## GCHFR (GTP cyclohydrolase 1 feedback regulatory protein) in Homo sapiens

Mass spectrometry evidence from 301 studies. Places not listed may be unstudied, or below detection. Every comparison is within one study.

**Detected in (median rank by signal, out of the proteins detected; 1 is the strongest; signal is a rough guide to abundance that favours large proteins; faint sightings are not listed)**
microglia | no. 520 of 7200 (1 study)
primary hepatocytes | no. 540 of 4900 (3 studies, 260 to 540)
bronchoalveolar lavage fluid | no. 430 of 1900 (2 studies, 430 to 440)
sweat | no. 310 of 920 (2 studies)
urine | no. 480 of 2100 (4 studies, 390 to 1300)
2-cell embryo | no. 950 of 6100 (1 study)
germinal vesicle oocytes | no. 950 of 6000 (1 study)
HepaRG cells | no. 600 of 2200 (2 studies, 560 to 640)
choroid plexus organoids | no. 1000 of 6300 (1 study)
jejunal enterocytes | no. 1100 of 6200 (1 study)
prostate cancer organoids | no. 1200 of 7100 (1 study)
monocyte-derived macrophages | no. 1100 of 5000 (6 studies, 420 to 3000)
liver metastasis | no. 1300 of 7000 (1 study)
intestinal organoid monolayers (Homo sapiens with microbial community) | no. 1400 of 6300 (1 study)
liver | no. 1300 of 4700 (19 studies, middle half 600 to 1700)
mobilized peripheral blood CD34+ cells | no. 1700 of 8300 (1 study)
bile | no. 870 of 2000 (2 studies, 800 to 940)
air-liquid interface bronchial epithelial cultures (Homo sapiens with Rhinovirus C) | no. 840 of 1900 (1 study)
blastocyst | no. 1500 of 5800 (1 study)
tear fluid | no. 1000 of 2700 (4 studies, 980 to 1100)
kidney cortex | no. 1400 of 4600 (2 studies, 1100 to 1600)
glioblastoma stem cells | no. 1200 of 3400 (1 study)
kidney | no. 1300 of 3900 (5 studies, 990 to 2500)
Huh1 cells | no. 1600 of 5900 (2 studies, 650 to 2500)
jejunal mucosa | no. 1700 of 6400 (1 study)
NCI-H2030 cells | no. 1600 of 5600 (2 studies, 1400 to 1800)
prostate cancer cells | no. 2100 of 9600 (1 study)
hepatocytes | no. 1300 of 3800 (6 studies, 700 to 2000)
colorectal cancer organoid cells | no. 1500 of 4700 (2 studies, 690 to 2300)
Ishikawa cells | no. 1400 of 3900 (1 study)
intestine | no. 1000 of 2200 (1 study)
iPSC-derived dopaminergic neurons | no. 2100 of 8800 (1 study)
subcutaneous adipose tissue | no. 1200 of 2800 (2 studies, 1100 to 1300)
articular chondrocytes | no. 2000 of 7200 (1 study)
sputum | no. 1000 of 1800 (1 study)
visceral adipose tissue | no. 950 of 1600 (1 study)
CCRF-CEM cells | no. 1400 of 3600 (1 study)
oocytes | no. 1000 of 1900 (1 study)
HT-29 cells | no. 1900 of 6400 (4 studies, 1700 to 2000)
AsPC-1 cells | no. 1500 of 4000 (3 studies, 1200 to 4300)
OV81.2 cells | no. 2100 of 7200 (1 study)
Ramos cells | no. 1900 of 5500 (4 studies, 1600 to 2500)
kidney organoids | no. 1600 of 3800 (2 studies, 1200 to 2000)
nasal epithelium ALI culture | no. 1700 of 4300 (1 study)
neutrophils | no. 1900 of 5000 (1 study)
MOLT-16 cells | no. 1500 of 3400 (1 study)
Capan-2 cells | no. 1900 of 4900 (1 study)
nasal epithelium ALI culture (Homo sapiens with Severe acute respiratory syndrome coronavirus 2) | no. 1800 of 4300 (1 study)
DLD-1 cells | no. 1800 of 4600 (7 studies, 1100 to 3300)
22Rv1 cells | no. 2000 of 5100 (6 studies, 370 to 2800)
teratoma | no. 1600 of 3400 (1 study)
regulatory T cells | no. 1500 of 3100 (1 study)
Huh-7 Lunet cells | no. 1400 of 2700 (1 study)
naive T cells | no. 2000 of 5400 (1 study)
kidney tubules | no. 2000 of 5000 (1 study)
anterior lens capsule | no. 2100 of 5500 (1 study)
cerebellum | no. 1600 of 3400 (2 studies, 1400 to 1900)
Huh7 cells | no. 2700 of 9000 (4 studies, 1200 to 5200)
HepG2 cells | no. 2400 of 6700 (15 studies, middle half 2000 to 3500)
umbilical cord blood | no. 1400 of 2200 (1 study)
cortical neurons | no. 1400 of 2200 (1 study)
thymus | no. 1700 of 3100 (1 study)
CD3+ T cells | no. 1700 of 3100 (1 study)
chronic lymphocytic leukemia cells | no. 1900 of 3800 (3 studies, 1500 to 2100)
NCI-H660 cells | no. 3000 of 9500 (1 study)
SW620 cells | no. 2500 of 6700 (4 studies, 1300 to 4300)
memory T cells | no. 2300 of 5500 (1 study)
LOUCY cells | no. 1900 of 3600 (1 study)
iPSC-derived macrophages | no. 2600 of 6400 (2 studies, 1300 to 3800)
iPSC-derived cardiomyocytes | no. 2500 of 6100 (2 studies, 1900 to 3200)
iPSC-derived midbrain dopaminergic neurons | no. 2700 of 6800 (2 studies, 2400 to 2900)
adipose tissue mast cells | no. 1800 of 3000 (1 study)
skin mast cells | no. 1800 of 2900 (1 study)
stem cell-derived islets | no. 2300 of 4700 (1 study)
hepatocyte spheroids | no. 1900 of 3200 (3 studies, 690 to 2100)
conventional CD4+ T cells | no. 1800 of 3000 (1 study)
C3A cells | no. 2000 of 3400 (1 study)
LS174T cells | no. 2700 of 6000 (1 study)
macrophages | no. 2100 of 3900 (1 study)
CD8+ T cells | no. 1800 of 2600 (1 study)
hepatocyte-like cells | no. 2000 of 3300 (1 study)
circulating osteoprogenitor cells | no. 1900 of 2900 (1 study)
hESC-derived organoids | no. 2900 of 7200 (1 study)
CD4+CCR6+ T cells | no. 2500 of 5000 (1 study)
hepatic progenitor cells | no. 2100 of 3400 (1 study)
HepAD38 cells | no. 2400 of 4400 (1 study)
thyroid gland | no. 2300 of 4000 (1 study)
induced hepatocytes | no. 2800 of 5900 (1 study)
ovary | no. 2200 of 3600 (2 studies, 1500 to 2900)
lung tumor | no. 3000 of 6600 (3 studies, 1500 to 4600)
patient-derived tumoroids | no. 3000 of 6600 (1 study)
retinal pigment epithelium | no. 3100 of 7100 (1 study)
medulla oblongata | no. 2000 of 2900 (1 study)
iPSC-derived microglia | no. 2100 of 3100 (3 studies, 420 to 4500)
olfactory mucosa | no. 2200 of 3300 (1 study)
kidney tubulointerstitium | no. 3100 of 6800 (1 study)
induced regulatory T cells | no. 2300 of 3500 (1 study)
aortic valve | no. 2400 of 3800 (1 study)
MV4-11 cells | no. 3200 of 6900 (2 studies, 3000 to 3400)
blood neutrophils | no. 2400 of 4000 (5 studies, 1200 to 2600)
pancreas | no. 3100 of 6300 (2 studies, 1900 to 4200)
Huh7 cells (Homo sapiens with Severe acute respiratory syndrome coronavirus 2) | no. 3000 of 5900 (2 studies, 2500 to 3400)
PEER cells | no. 2300 of 3400 (1 study)
skin | no. 2400 of 3700 (3 studies, 300 to 3400)
U1 cells (Homo sapiens with Human immunodeficiency virus 1) | no. 3200 of 6400 (1 study)
jejunal enteroids | no. 3300 of 6700 (1 study)
VCaP cells | no. 3200 of 6300 (2 studies, 2400 to 4000)
cerebral organoids | no. 3200 of 6500 (4 studies, 1500 to 4300)
brainstem | no. 2600 of 4000 (1 study)
Caco-2 cells | no. 2700 of 4300 (4 studies, 640 to 2900)
HMy2.C1R cells | no. 3600 of 7700 (1 study)
T47D cells | no. 2700 of 4200 (2 studies, 1700 to 3700)
HEL cells | no. 3100 of 5500 (1 study)
Caco-2 cells (Homo sapiens with Severe acute respiratory syndrome coronavirus 2) | no. 3000 of 5100 (4 studies, 2500 to 3100)
U937 cells | no. 3300 of 6400 (1 study)
peripheral blood mononuclear cells | no. 3200 of 5900 (3 studies, 2100 to 4100)
cervical squamous cell carcinoma cells | no. 3400 of 6300 (1 study)
lung | no. 3100 of 5300 (4 studies, 1200 to 4600)
LS1034 cells | no. 3800 of 7900 (1 study)
BT-474 cells | no. 3800 of 8000 (2 studies, 3500 to 4100)
rectal cancer | no. 2700 of 4000 (1 study)
PC-3 cells | no. 4000 of 8300 (2 studies, 3300 to 4600)
K562 cells | no. 3600 of 7000 (6 studies, 2500 to 4700)
synovial membrane | no. 3700 of 7000 (1 study)
HAP1 cells | no. 4200 of 8900 (2 studies, 3000 to 5500)
LM3 cells | no. 3300 of 5300 (1 study)
transplanted colon organoids | no. 3700 of 6700 (1 study)
KMS-34 cells | no. 3100 of 4700 (1 study)
SW1463 cells | no. 4300 of 8600 (1 study)
AMO-1 cells | no. 3300 of 5300 (1 study)
HEK293 cells | no. 3600 of 6100 (10 studies, middle half 2800 to 4500)
H441 cells | no. 4100 of 7700 (2 studies, 3300 to 4900)
colon organoids | no. 4100 of 7500 (1 study)
breast | no. 4000 of 7300 (1 study)
LNCaP cells | no. 3800 of 6600 (3 studies, 3400 to 4200)
colorectal tumor | no. 4300 of 8000 (2 studies, 4100 to 4500)
esophagus | no. 3700 of 6000 (1 study)
leukemic stem/progenitor cells | no. 4300 of 7800 (1 study)
HEK293T cells | no. 4200 of 7400 (7 studies, 1600 to 5100)
LS180 cells | no. 5100 of 11000 (1 study)
VL-17A cells | no. 3800 of 6100 (1 study)
T-REx-293 cells | no. 3600 of 5200 (1 study)
heart left ventricle | no. 3700 of 5500 (1 study)
trophectoderm-like cells | no. 4700 of 8600 (1 study)
OCI-Ly1 cells | no. 4500 of 7900 (1 study)
SW480 cells | no. 4700 of 8500 (3 studies, 3300 to 5200)
ovarian tumor | no. 4500 of 7700 (2 studies, 3900 to 5100)
LP-1 cells | no. 4700 of 8100 (1 study)
KM12L4a cells | no. 3900 of 5600 (1 study)
metastatic pancreatic ductal adenocarcinoma tumor | no. 4300 of 7000 (1 study)
HUVEC-CS cells | no. 4000 of 5900 (1 study)
Calu-3 cells (Homo sapiens with Severe acute respiratory syndrome coronavirus 2) | no. 4500 of 7400 (1 study)
OV231 cells | no. 4500 of 7200 (1 study)
PLB-985 cells | no. 4100 of 5900 (1 study)
cultured adipocytes | no. 4100 of 6000 (1 study)
293T cells | no. 4600 of 7600 (1 study)
colon goblet cells | no. 4400 of 6800 (1 study)
Calu-3 cells | no. 4600 of 7400 (1 study)
293T cells (Homo sapiens with Severe acute respiratory syndrome coronavirus 2) | no. 4700 of 7600 (1 study)
myocardium | no. 4200 of 6000 (1 study)
endothelial colony forming cells | no. 4900 of 8300 (1 study)
TT cells | no. 5000 of 8100 (1 study)
induced pluripotent stem cells | no. 5000 of 7900 (4 studies, 2000 to 5300)
MCF7 cells | no. 5000 of 8000 (3 studies, 4700 to 5900)
lymphoma cell lines | no. 5900 of 9100 (1 study)
SK-MEL-28 cells | no. 6900 of 11000 (1 study)
MDA-MB-468 cells | no. 7000 of 11000 (1 study)

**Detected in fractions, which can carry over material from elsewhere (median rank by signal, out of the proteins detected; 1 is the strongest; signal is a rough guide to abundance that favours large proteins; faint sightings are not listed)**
primary hepatocytes, culture medium | no. 110 of 870 (1 study)
SW480 cells, culture medium | no. 620 of 5100 (1 study)
LS1034 cells, culture medium | no. 770 of 5700 (1 study)
Caco-2 cells, culture medium | no. 500 of 2000 (1 study)

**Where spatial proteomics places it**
cytosol | HEK293 cells

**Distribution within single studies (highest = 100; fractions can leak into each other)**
liver cancer cell lines 100, haematopoietic and lymphoid cancer cell lines 85, large intestine cancer cell lines 71, stomach cancer cell lines 41, down to pleura cancer cell lines 7
HCC70 cells 100, BT-549 cells 25, HCC1937 cells 25, HCC1187 cells 22, down to SK-BR-3 cells 18
MDA-MB-453 cells 100, SUM185PE cells 21, MDA-MB-468 cells 11, BT-549 cells 10, down to HCC2157 cells 8
hepatocytes 100
MHH-CALL-4 cells 100, MHH-CALL-2 cells 94, MN-60 cells 51, NALL-1 cells 42, down to Jurkat cells 7
HuH-1 cells 100, PLC/PRF/5 cells 56, Hep3B cells 52, Huh7 cells 43, down to PH5CH hepatocytes 12
NCI-H2030 cells 100, K562 cells 21
HuH-1 cells 100, PLC/PRF/5 cells 56, Hep3B cells 52, Huh7 cells 43, down to PH5CH-LTm cells 3
NCI-H1437 cells culture medium 100, NCI-H23 cells culture medium 88, NCI-H1975 cells culture medium 14

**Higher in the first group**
human 22Rv1 prostate cancer cells vs human RWPE-1 benign prostate epithelial cells; 22Rv1 prostate cancer cells vs benign RWPE-1 cells, both in MEM: quantified only in 22Rv1 (n=3)
human A375 melanoma cells; vemurafenib (24 h) vs untreated: 3.5-fold (n=3)
human acute myeloid leukemia cells sorted by cell-cycle state; quiescent (G0) vs cycling (G1): 2.4-fold (n=3)
human ASC/TERT1 adipose-derived mesenchymal stem cells carrying a control shRNA vector; osteogenic induction for 14 days vs growth medium (day 0), control shRNA cells: 3.7-fold (n=3)
large extracellular vesicles isolated from blood plasma of healthy adults; 7 days storage vs immediate processing, citrate tube: quantified only in Citrate 7 d (n=3)
surgically resected breast tissue from patients with triple-negative breast cancer; triple-negative breast tumor vs matched adjacent non-tumor tissue: 2.2-fold (n=9)
frontal cortex tissue homogenates from human donors; cerebral amyloid angiopathy vs non-demented controls (Braak 0-3): 2.2-fold (n=5)
patient-derived GNS166 glioma stem cells cultured as adherent neural stem cell cultures; 5 µM FRB44 vs untreated: 1.6-fold (n=4)
CD34-positive hematopoietic stem cells from mobilized peripheral blood of healthy donors, expanded in vitro; 14 days on 2D polystyrene vs day 0: 1.6-fold (n=4)
CD34-positive hematopoietic stem cells from mobilized peripheral blood of healthy donors, expanded in vitro; 14 days on 3D PDMS scaffolds vs day 0: 1.8-fold (n=4)
differentiated human HepaRG cells; 5 µM chlordecone vs DMSO vehicle (24 h): 1.7-fold (n=3)
human HT-29 colorectal adenocarcinoma cells; 25 µM mitragynine (24 h) vs DMSO vehicle: 3.8-fold (n=5)
human HT-29 colorectal adenocarcinoma cells; 50 µM mitragynine (24 h) vs DMSO vehicle: 2-fold (n=5)
induced hepatocytes differentiated from human iPSCs in culture vs human induced pluripotent stem cells; induced hepatocytes vs iPSCs, both control: quantified only in iHep control (n=5)
H9 human embryonic stem cells differentiating into induced neurons by NGN2 induction; day 1 vs day 0 of neuronal differentiation: 1.5-fold (n=2)
H9 human embryonic stem cells differentiating into induced neurons by NGN2 induction; day 2 vs day 0 of neuronal differentiation: 1.9-fold (n=2)
H9 human embryonic stem cells differentiating into induced neurons by NGN2 induction; day 4 vs day 0 of neuronal differentiation: 2.3-fold (n=2)
human induced pluripotent stem cells 201B7 vs human dermal fibroblasts HDF1388 in culture; iPSC 201B7 vs parental dermal fibroblasts: quantified only in iPSC (n=3)
human Ff-I01 iPSCs differentiated into hepatocyte-like cells in 2D culture; day 11 of differentiation vs day 0 iPSCs: 3-fold (n=3)
human Ff-I01 iPSCs differentiated into hepatocyte-like cells in 2D culture; day 13 of differentiation vs day 0 iPSCs: 4.1-fold (n=3)
human Ff-I01 iPSCs differentiated into hepatocyte-like cells in 2D culture; day 17 of differentiation vs day 0 iPSCs: 4.9-fold (n=2)
human Ff-I01 iPSCs differentiated into hepatocyte-like cells in 2D culture; day 21 of differentiation vs day 0 iPSCs: 7.4-fold (n=3)
human jejunal enteroids derived from adult stem cells; apical-out suspension culture vs Matrigel culture, both in differentiation medium for 6 days: 1.7-fold (n=4)
kidney organoids differentiated from human induced pluripotent stem cells; day 34 vs day 22 of differentiation: 1.6-fold (n=3)
human LNCaP prostate cancer cells vs human RWPE-1 benign prostate epithelial cells; LNCaP prostate cancer cells vs benign RWPE-1 cells, both in MEM: quantified only in LNCaP (n=3)
human LNCaP cells grown in charcoal-stripped serum medium; 10 nM R1881 vs ethanol vehicle: 1.7-fold (n=3)
human MCF7 breast cancer cells; long-term estrogen-deprived (LTED) vs parental, both serum-starved and unstimulated: 1.7-fold (n=3)
human MCF7 breast cancer cells; long-term estrogen-deprived (LTED) cells in their own estrogen-free medium vs parental cells in normal medium: 2.3-fold (n=3)
human MCF7 breast cancer cells; long-term estrogen deprivation vs parental regular medium: 3.2-fold (n=3)
monocyte-derived myeloid cells from healthy human blood donors; CAF-induced MDSC vs immature dendritic cells: 4.7-fold (n=3)
human PANC-1 pancreatic cancer cells; RMC-7977 (168 h) vs DMSO: 3.7-fold (n=3)
human PaTu-8988T pancreatic cancer cells; 5 uM brequinar (24 h) vs DMSO: 1.3-fold (n=3)
human PC3 prostate cancer cells vs human RWPE-1 benign prostate epithelial cells; PC3 prostate cancer cells vs benign RWPE-1 cells, both in MEM: quantified only in PC3 (n=3)
human SW620 colorectal adenocarcinoma cells vs human SW480 colorectal adenocarcinoma cells; SW620 vs SW480 cells: 1.9-fold (n=3)
culture supernatant of human THP-1 cells; TNF plus cycloheximide (24 h) vs before treatment: quantified only in 24 h (n=4)
PMA-differentiated human THP-1 macrophages vs human THP-1 cells; PMA-differentiated M0 macrophages vs undifferentiated THP-1 monocytes: 2-fold (n=3)
human U937 promonocytic cells; prostratin vs untreated: 1.3-fold (n=3)
human WERI-RB1 retinoblastoma cells; etoposide-resistant WERI-ETOR vs parental WERI-RB1: 2.3-fold (n=5)

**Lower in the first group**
extracellular vesicles isolated from human amniotic fluid; term vs second trimester gestation: 3.8-fold (n=6)
human Calu-3 lung adenocarcinoma cells; alpha variant SARS-CoV-2 (7 days) vs not infected: 1.5-fold (n=3)
pan-cytokeratin-positive keratinocytes laser-microdissected from FFPE skin biopsies of people; toxic epidermal necrolysis vs healthy skin: 1.9-fold (n=5)
laser-microdissected epithelial cells from human fallopian tube lesions and high-grade serous carcinoma; STIL vs FOXJ1-negative epithelium: 2-fold (n=8)
laser-microdissected epithelial cells from human fallopian tube lesions and high-grade serous carcinoma; invasive carcinoma vs FOXJ1-negative epithelium: 3.6-fold (n=6)
human H1944 lung adenocarcinoma cells grown after hormone deprivation; hydrocortisone (2.75 µM, 48 h) vs vehicle: 1.8-fold (n=3)
human HEK293 Flp-In T-REx cells with tetracycline-induced KRAS-APEX2 fusion; KRAS G13D vs wild-type KRAS expression: 1.7-fold (n=3)
human HEK293T cells; chronic heat stress 39 °C for 1 day vs 37 °C, wild type: 2.3-fold (n=3)
human HEK293T cells; chronic heat stress 39 °C for 4 days vs 37 °C, wild type: 1.8-fold (n=3)
human HEK293T cells; chronic heat stress 39 °C for 4 days vs 37 °C, Hsp90β knockout: 1.6-fold (n=3)
differentiated human HepaRG hepatocyte-like cells; high-dose deoxynivalenol vs DMSO vehicle: 1.8-fold (n=4)
immature hepatocytes (day 16 of differentiation) derived from human embryonic stem cells; HNF4A DNA-binding domain deletion vs wild type, at day 16: quantified only in Day 16 WT (n=4)
H9 human embryonic stem cells differentiating into induced neurons by NGN2 induction; day 8 vs day 0 of neuronal differentiation: 1.4-fold (n=2)
H9 human embryonic stem cells differentiating into induced neurons by NGN2 induction; day 10 vs day 0 of neuronal differentiation: 1.8-fold (n=2)
H9 human embryonic stem cells differentiating into induced neurons by NGN2 induction; day 12 vs day 0 of neuronal differentiation: 2.8-fold (n=2)
human iPSC-derived cells carrying doxycycline-inducible NGN2, cultured feeder-free; day 7 of neuronal induction vs undifferentiated iPSCs: 1.5-fold (n=3)
human iPSC-derived cells carrying doxycycline-inducible NGN2, cultured feeder-free; day 14 of neuronal induction vs undifferentiated iPSCs: 2.4-fold (n=3)
human iPSC-derived endothelial cells vs human induced pluripotent stem cells; iPSC-derived endothelial cells (day 21) vs undifferentiated iPSCs: quantified only in iPSC (n=3)
human induced pluripotent stem cells differentiated into keratinocytes in culture; passage 0 vs day 17 of differentiation: quantified only in Day 17 (n=5)
human jejunal enteroids derived from adult stem cells; basal-out suspension culture vs Matrigel culture, both in differentiation medium for 6 days: 2-fold (n=4)
human JMSU1 bladder cancer cells; erdafitinib-resistant vs parental: 2-fold (n=3)
iPSC-derived kidney organoids at day 25 of differentiation; hypoxia (1% O2, 48 h) then 5-day normoxic recovery vs normoxia at day 25: 1.9-fold (n=4)
liver tissue from patients with hepatocellular carcinoma; hepatocellular carcinoma tumor vs adjacent non-tumor tissue: 4.3-fold (n=124)
liver tissue of hepatocellular carcinoma patients; hepatocellular carcinoma tumor vs matched adjacent non-tumor tissue: 2.1-fold (n=8)
formalin-fixed paraffin-embedded liver tissue from patients with hepatocellular carcinoma; lymphocyte-rich hepatocellular carcinoma vs adjacent normal tissue: 2-fold (n=13)
immune cell-depleted cell pellets (tumor, hepatocyte and stromal cells) from liver tissue of patients with hepatocellular carcinoma; hepatocellular carcinoma tumor vs adjacent non-tumorous liver: 2.9-fold (n=29)
RIPA-soluble protein fraction of human liver tissue; severe alcohol-related hepatitis vs healthy liver: 3-fold (n=11)
RIPA-soluble protein fraction of human liver tissue; alcohol-related cirrhosis vs healthy liver: 1.6-fold (n=11)
lung tissue of non-small cell lung cancer patients; lung tumor vs normal tumor-adjacent tissue: 1.7-fold (n=25)
early-stage non-small cell lung cancer tumours; squamous cell carcinoma vs adenocarcinoma: 1.4-fold (n=32)
human MCF7 breast cancer cells; tamoxifen-resistant (TAMR) vs parental, both serum-starved and unstimulated: quantified only in parental 0 min (n=3)
human MCF7 breast cancer cells; tamoxifen-resistant (TAMR) cells with 4-hydroxytamoxifen vs parental cells in normal medium: 2.7-fold (n=3)
human induced pluripotent stem cell-derived retinal pigment epithelium monolayers; 48 h after enzymatic dissociation vs undissociated monolayer: 1.7-fold (n=3)
in vitro differentiated human SGBS adipocytes; 10 µM TCBPA vs DMSO (8 days): 1.9-fold (n=4)
full-thickness skin biopsies from leg wounds of healthy older adults; 7 days after wounding vs 1 day after wounding: 1.4-fold (n=14)
human naive pluripotent stem cells differentiated in 2D culture toward trophectoderm; 2% DMSO vs N2B27 medium without DMSO: 1.5-fold
human U1 promonocytic cells latently infected with HIV-1; prostratin vs untreated: 1.3-fold (n=3)

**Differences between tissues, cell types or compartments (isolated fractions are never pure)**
washed milk fat globules from human breast milk; milk fat globule membrane fraction vs intact milk fat globules: 4.1-fold lower (n=12)
FACS-sorted T cell populations from peripheral blood of healthy adult volunteers; MAIT cells vs non-MAIT CD8+ T cells: 3.6-fold higher (n=3)
Homo sapiens CD4+ T cells; nucleus vs cytosol, resting cells: 6.6-fold lower (n=3)
Homo sapiens CD4+ T cells; membrane/organelle fraction vs cytosol, resting cells: 4-fold lower (n=3)
Homo sapiens; hepatic stellate cells vs hepatocytes: quantified only in Hepatocytes (n=3)
Homo sapiens; HepG2 cells vs PH5CH hepatocytes: 3-fold higher (n=3)
Homo sapiens; liver sinusoidal endothelial cells vs hepatocytes: quantified only in Hepatocytes (n=3)
Homo sapiens; PC3 vs 22RV1 cells, both vehicle controls in full medium: quantified only in 22RV1 control (n=2)
human SW620 colorectal cancer cells; large extracellular vesicles vs cell lysate: 5.9-fold higher (n=3)